# MGAL_10B054948 (RNA-binding protein 4), Mytilus galloprovincialis [A0A8B6F942]

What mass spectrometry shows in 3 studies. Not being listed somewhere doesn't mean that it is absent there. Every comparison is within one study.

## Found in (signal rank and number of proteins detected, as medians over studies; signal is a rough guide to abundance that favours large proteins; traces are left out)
  gill	no. 370 of 3600 (1 study)
  hemocytes	no. 480 of 1100 (1 study)
  oocytes	no. 1300 of 2700 (1 study)